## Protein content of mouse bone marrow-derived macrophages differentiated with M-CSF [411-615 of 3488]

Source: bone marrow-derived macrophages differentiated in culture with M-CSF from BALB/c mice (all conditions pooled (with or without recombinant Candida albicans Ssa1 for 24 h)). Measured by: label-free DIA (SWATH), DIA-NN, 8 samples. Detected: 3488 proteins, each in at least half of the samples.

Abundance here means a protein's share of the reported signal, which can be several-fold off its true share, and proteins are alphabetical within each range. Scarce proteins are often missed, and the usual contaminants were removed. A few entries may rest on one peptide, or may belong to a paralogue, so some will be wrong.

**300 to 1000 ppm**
  Aars1 [Q8BGQ7]
  Abhd12 [Q99LR1]
  Actn1 [Q7TPR4]
  Adss2 [P46664]
  Aldh3b1 [Q80VQ0]
  Amdhd2 [Q8JZV7]
  Anp32a [O35381]
  Anp32b [Q9EST5]
  Ap1b1 [O35643]
  Arhgap17 [Q3UIA2]
  Arhgap25 [Q8BYW1]
  Atic [Q9CWJ9]
  Atp1a3 [Q6PIC6]
  Atp6v0c [P63082]
  Bax [Q07813]
  Canx [P35564]
  Capn2 [O08529]
  Cct5 [P80316]
  Cd99 [Q8VCN6]
  Chmp4b [Q9D8B3]
  Coro1b [Q9WUM3]
  Cox5b [P19536]
  Cstb [Q62426]
  Ctsc [P97821]
  Ctsl [P06797]
  Cyfip1 [Q7TMB8]
  Ddx5 [Q61656]
  Dlat [Q8BMF4]
  Dlst [Q9D2G2]
  Eef1a2 [P62631]
  Esyt1 [Q3U7R1]
  Etfa [Q99LC5]
  Etfb [Q9DCW4]
  Ezr [P26040]
  Get3 [O54984]
  Glb1 [P23780]
  Glrx [Q9QUH0]
  Gmfb [Q9CQI3]
  Gpsm3 [Q3U1Z5]
  H1-0 [P10922]
  H1-1 [P43275]
  H2-Ab1 [P01921]
  Hmgb1 [P63158]
  Hnrnpd [Q60668]
  Hnrnpf [Q9Z2X1]
  Hnrnpl [Q8R081]
  Idh2 [P54071]
  Ifi44 [Q8BV66]
  Lamtor5 [Q9D1L9]
  Lmnb1 [P14733]
  Lrp1 [Q91ZX7]
  Mdh1 [P14152]
  Mpeg1 [A1L314]
  Mybbp1a [Q7TPV4]
  Myo1c [Q9WTI7]
  Myo1f [P70248]
  Naga [Q9QWR8]
  Niban2 [Q8R1F1]
  Nipsnap2 [O55126]
  Nras [P08556]
  Nsf [P46460]
  Osbpl8 [B9EJ86]
  Ostf1 [Q62422]
  Pabpc1 [P29341]
  Pafah1b1 [P63005]
  Pdha1 [P35486]
  Pebp1 [P70296]
  Pfdn2 [O70591]
  Phgdh [Q61753]
  Pla2g15 [Q8VEB4]
  Plbd2 [Q3TCN2]
  Plekho2 [Q8K124]
  Plin3 [Q9DBG5]
  Pon3 [Q62087]
  Ppp2r1a [Q76MZ3]
  Prdx3 [P20108]
  Psmb4 [P99026]
  Psmb6 [Q60692]
  Psmb8 [P28063]
  Psmc1 [P62192]
  Psmc2 [P46471]
  Psmc3 [O88685]
  Psmc4 [P54775]
  Pygb [Q8CI94]
  Qdpr [Q8BVI4]
  Rab14 [Q91V41]
  Rab1a [P62821]
  Rala [P63321]
  Rap2b [P61226]
  Rars1 [Q9D0I9]
  Rbm3 [O89086]
  Rpl12 [P35979]
  Rpl21 [O09167]
  Rpl3 [P27659]
  Rpl34 [Q9D1R9]
  Rpl35 [Q6ZWV7]
  Rpl36 [P47964]
  Rpn2 [Q9DBG6]
  Rps12 [P63323]
  Rps14 [P62264]
  Rps15a [P62245]
  Rps16 [P14131]
  Rps20 [P60867]
  Rps27 [Q6ZWU9]
  Rps28 [P62858]
  Rps5 [P97461]
  Rps6 [P62754]
  Rrbp1 [Q99PL5]
  S100a6 [P14069]
  Scp2 [P32020]
  Sdcbp [O08992]
  Sdha [Q8K2B3]
  Sec61b [Q9CQS8]
  Septin11 [Q8C1B7]
  Sfxn3 [Q91V61]
  Slc25a11 [Q9CR62]
  Sod2 [P09671]
  Sqstm1 [Q64337]
  Sri [Q6P069]
  St13 [Q99L47]
  Stat1 [P42225]
  Stoml2 [Q99JB2]
  Syk [P48025]
  Syncrip [Q7TMK9]
  Tcp1 [P11983]
  Tor1aip1 [Q921T2]
  Tpd52 [Q62393]
  Tufm [Q8BFR5]
  Twf1 [Q91YR1]
  Ube2n [P61089]
  Ube2v1 [Q9CZY3]
  Ugt1a7 [Q6ZQM8]
  Vamp8 [O70404]
  Vps29 [Q9QZ88]
  Vps35 [Q9EQH3]
  Wasf2 [Q8BH43]
  Wipf1 [Q8K1I7]
  Ywhah [P68510]

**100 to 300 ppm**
  Atp5me [Q06185]
  Atp6v0a1 [Q9Z1G4]
  Atp6v1h [Q8BVE3]
  Bola2 [Q8BGS2]
  Cbr3 [Q8K354]
  Cd9 [P40240]
  Cers2 [Q924Z4]
  Clic4 [Q9QYB1]
  Cmpk1 [Q9DBP5]
  Cpne3 [Q8BT60]
  Cse1l [Q9ERK4]
  Dctn2 [Q99KJ8]
  Eif2s1 [Q6ZWX6]
  Epb41l2 [O70318]
  Fcgr3 [P08508]
  Fmnl1 [Q9JL26]
  G3bp1 [P97855]
  Galns [Q571E4]
  Gatd3 [Q9D172]
  Hck [P08103]
  Hsd17b10 [O08756]
  Hsd17b4 [P51660]
  Hspa4 [Q61316]
  Idh3a [Q9D6R2]
  Inpp5d [Q9ES52]
  Ipo5 [Q8BKC5]
  Irgm1 [Q60766]
  Kctd12 [Q6WVG3]
  Mpp1 [P70290]
  Myo1e [E9Q634]
  Myof [Q69ZN7]
  Nars1 [Q8BP47]
  Nono [Q99K48]
  Nsfl1c [Q9CZ44]
  Pcbp2 [Q61990]
  Pdia4 [P08003]
  Pitpna [P53810]
  Ppp1ca [P62137]
  Prkacb [P68181]
  Prpf19 [Q99KP6]
  Psma6 [Q9QUM9]
  Psmb3 [Q9R1P1]
  Ptgr1 [Q91YR9]
  Rnpep [Q8VCT3]
  Rpl36a [P83882]
  Rpl9 [P51410]
  Rps11 [P62281]
  Rps18 [P62270]
  Rps4x [P62702]
  Sec22b [O08547]
  Sh3bgrl [Q9JJU8]
  Shmt2 [Q9CZN7]
  Sirpa [P97797]
  Snrpd1 [P62315]
  Snx1 [Q9WV80]
  Snx12 [O70493]
  Srsf2 [Q62093]
  Stat2 [Q9WVL2]
  Stxbp2 [Q64324]
  Tardbp [Q921F2]
  Tfrc [Q62351]
  Tmed10 [Q9D1D4]
  Tmem106a [Q8VC04]
  Tubb4a [Q9D6F9]
  Uqcrq [Q9CQ69]
  Usp5 [P56399]
  Xdh [Q00519]